# ATG8-interacting protein 1 (ZEAMMB73_Zm00001d051885) in Zea mays

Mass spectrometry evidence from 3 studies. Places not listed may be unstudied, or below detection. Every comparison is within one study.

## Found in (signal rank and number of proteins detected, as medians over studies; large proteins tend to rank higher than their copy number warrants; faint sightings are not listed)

• root [rank 1100 of 3700 (2 studies, 960 to 1200)]
• embryo [rank 1100 of 1700 (1 study)]

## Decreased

• callus induced from immature embryo (one month) vs immature embryo [callus induced in culture from immature zygotic embryos of maize Tuxpeño VS-535 vs immature zygotic embryos of maize Tuxpeño VS-535]: 3.1x (n=3)